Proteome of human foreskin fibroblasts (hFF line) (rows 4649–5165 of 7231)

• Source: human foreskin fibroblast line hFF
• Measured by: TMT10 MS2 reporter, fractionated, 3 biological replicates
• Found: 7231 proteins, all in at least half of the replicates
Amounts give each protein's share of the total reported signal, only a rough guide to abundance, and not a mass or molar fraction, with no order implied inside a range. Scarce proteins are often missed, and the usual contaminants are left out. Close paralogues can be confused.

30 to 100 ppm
• ABRACL
• AGAP3
• ANKZF1
• ARHGAP22
• ARHGAP31
• ARID5B
• ARL15
• ARVCF
• ATPAF1
• B4GAT1
• BAG1
• BAG5
• BBS7
• BCAT2
• BLOC1S5
• BMP2K
• BORCS5
• BPHL
• BRCC3
• BRK1
• C19orf25
• C5orf24
• CAMKK1
• CHEK1
• CNOT11
• CORO1A
• COX7A2L
• CRACD
• CSNK1E
• CYB5R1
• DCTPP1
• DCUN1D5
• DNAJC25
• DSN1
• DZIP3
• EGLN1
• EHHADH
• EI24
• EMC10
• EXOSC4
• FAM120B
• FBXO11
• FKBP2
• FRAS1
• GATD1
• GOSR2
• GPAT3
• GPRASP2
• GRB10
• GRK2
• GTPBP10
• HAUS4
• HEATR5B
• HELZ
• HNMT
• INTS2
• KAT7
• KLHL9/KLHL13
• KNSTRN
• KTI12
• L1RE1
• LIN28B
• LMBRD1
• LRIF1
• MARCHF5
• MBD2
• MBNL2
• MED14
• METTL1
• MGAT5
• MGME1
• MIF
• MIS18BP1
• MIX23
• MOCS3
• MPV17
• MRPL11
• MRPL20
• MRPL40
• MRPL52
• MRPS10
• MRPS16
• MRPS18B
• MSTO1
• MYO19
• NACA
• NADK2
• NDN
• NDUFA7
• NDUFB1
• NDUFS6
• NME7
• NPR2/NPR1
• NSMCE4A
• NUDCD2
• ODF2
• OFD1
• OPA3
• ORC5
• OSGEP
• PAN3
• PARP9
• PAXX
• PDCD2
• PFKFB2
• PIGU
• PINX1
• PIR
• PLD1
• PLS1
• PLXNB1
• PM20D2
• POLD2
• POLR1D
• POLR3C
• PPIL3
• PPP3CB
• PPP6R1
• PRODH
• PRPF39
• PSPH
• PTX3
• QTRT2
• RAB3D
• RASSF2
• RBBP9
• RBMS2
• RBMX2
• RIGI
• RNF114
• RNF123
• ROR1
• RPIA
• RRP7A/RRP7BP
• RSRC1
• RUNX1
• RXRA/RXRG
• SAP30
• SAP30L
• SDC1
• SEC11C
• SENP3
• SF3B4
• SIRT5
• SLC12A9
• SLC30A9
• SLC43A3
• SLC44A1
• SNCA
• SORT1
• SOX13
• STIM2
• STRBP
• STX17
• SURF1
• SYNJ1
• THTPA
• TIMM8A
• TMEM65
• TRMT112
• TRPT1
• TTN
• TUBA1B
• UBXN2A
• URB2
• VMA21
• WDR73
• WDR74
• ZBED1
• ZC3HAV1L
• ZGPAT
• ZHX3
• ZMIZ1
• ZNF292
• ZNF451

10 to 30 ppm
• AAAS
• ABHD6
• ABRAXAS1
• ACADSB
• ACOT13
• ACP2
• ADAM15
• ADGRL2
• ADISSP
• ADPRS
• AGTPBP1
• AKT1S1
• AKT3
• ALDH5A1
• ANAPC5
• ANKIB1
• ANKRD50
• APBA2
• APOOL
• APTX
• ARID3A
• ARL2BP
• ARMC10
• ASB6
• ATG5
• ATP5MC3/ATP5MC1/ATP5MC2
• ATP9A
• ATXN3
• BCAM
• BCAS3
• BCKDHA
• BLTP3B
• BNIP3
• BOLA2
• BRD1
• BRF1
• BRPF1
• BTF3L4
• CACHD1
• CACTIN
• CAPN7
• CARMIL2
• CASC3
• CCDC102A
• CCDC186
• CCDC8
• CCDC85B
• CCNYL1
• CDC123
• CDCA2
• CDR2
• CELF2
• CEP85
• CFAP20
• CGAS
• CHEK2
• CHML
• CIAO2A
• CNNM4
• CNOT7
• COMMD7
• COQ7
• COX17
• COX20
• COX5A
• COX7C
• CRLF3
• CROT
• CRYBG3
• CWF19L1
• CYBA
• CYGB
• CYLD
• DAXX
• DDX31
• DDX55
• DDX59
• DHX34
• DHX40
• DIRAS1
• DNAJC30
• DNM1
• DNTTIP1
• DOHH
• DPYSL4
• DSE
• DSTYK
• DTNBP1
• DUSP11
• DUSP23
• ELF2
• EMC7
• ENPP1
• EXD2
• EXTL3
• FAHD2A/FAHD2B
• FAM107B
• FAM111A
• FAR1
• FARP2
• FBXO45
• FBXO7
• FHIP2B
• FOXO1
• FUT11
• GFER
• GINS1
• GLI2
• GNA12
• GPD1L
• GPR107
• GSDMD
• GTPBP6
• GXYLT1
• HAUS5
• HDAC6
• HERC1
• HINT3
• HMGXB4
• HPCAL1/HPCA
• IFT43
• IGFBP2
• IGSF8
• IMP4
• INPP5B
• INSR
• INTS7
• INTS8
• IPO8
• IRS1
• ISCA2
• ISG15
• ITPK1
• ITPRIP
• JMJD6
• KCT2
• KCTD12
• KCTD15
• KDM3A
• KDM5B
• KEAP1
• KGD4
• KIF16B
• KSR1
• LAMTOR5
• LDAF1
• LDLRAP1
• LIMD2
• LLPH
• LMAN2L
• LRIG1
• LYRM1
• LYRM2
• M0QYT0 (RRM domain-containing protein)
• MAN2C1
• MAP9
• MED11
• MED12
• MED13L
• MED18
• MED20
• MED29
• MED30
• MET
• MIB2
• MIDEAS
• MLF2
• MMP15
• MORC3
• MORF4L1
• MRGBP
• MRPL4
• MRPL51
• MRPS25
• MRPS28
• MTHFR
• MYO9A
• NADSYN1
• NAT1
• NBDY
• NCAPH2
• NCK2
• NDUFA6
• NDUFB4
• NFKBIB
• NFKBIE
• NFU1
• NFYC
• NHSL3
• NLRX1
• NME6
• NOVA1
• NT5DC1
• NUBP1
• NUDT16
• NUDT4
• OAS3
• ORMDL3
• PAFAH1B2
• PAIP2
• PAK1
• PAXBP1
• PDCD7
• PDF
• PDZD11
• PFKFB3
• PHF21A
• PIEZO1
• PIKFYVE
• PIP5K1C
• PNO1
• POLR2D
• POLR3D
• POMP
• POP7
• PPP2R5C
• PRSS23
• PRTFDC1
• PSMF1
• PUS10
• PUS3
• QPCTL
• R3HDM1
• RAB31
• RABAC1
• RAMAC/RAMACL
• RANBP6
• RAPGEF1
• RCL1
• RERE
• RETREG2
• RETREG3
• RFT1
• RHBDD2
• RHBDF1
• RIC8B
• RICTOR
• RLIM
• RNF7
• RPE/RPEL1
• RPL7L1
• RPP25
• RPRD1A
• RTN1
• SAMD4A
• SAP130
• SAV1
• SC5D
• SCAPER
• SELENOK
• SEPTIN6
• SERINC3
• SKA2
• SLC12A7
• SLC16A7
• SLC25A4
• SLC38A1
• SLC38A9
• SLC7A5
• SLC9A7
• SMOC1
• SMPD1
• SNAPIN
• SNX33
• SORBS1
• SPATA20
• SPRYD7
• SSBP4
• SSU72
• STEAP1
• STIM1
• STK11
• STK33
• SUDS3
• SVBP
• SYDE1
• SYNGR2
• TACC2
• TAF4
• TAF5L
• TAF9
• TANGO2
• TAOK3
• TATDN3
• TBC1D20
• TBC1D23
• TBC1D24
• TCP11L1
• TDRKH
• TERF2
• TEX30
• TFB2M
• THY1
• TMED5
• TMEM11
• TMEM263
• TNRC18
• TOMM20
• TOMM5
• TOP3B
• TRABD
• TRAF3IP1
• TRAF6
• TRAPPC2L
• TRERF1
• TRMT10A
• TRMT61B
• TSR3
• TUBA1C
• TUBB2A
• TUSC3
• UBN1
• UEVLD
• UPP1
• USP19
• USP28
• USP3
• UTP3
• UTY
• UXT
• WDR13
• WDR62
• WDR91
• WNK2
• WRN
• YIPF4
• YIPF6
• YTHDF1
• ZBTB11
• ZCCHC3
• ZDHHC17
• ZER1
• ZFAND6
• ZFHX3
• ZFTRAF1
• ZNF106
• ZNF114
• ZNF195
• ZNF280C
• ZNF644
• ZNF655
• ZNF845/ZNF701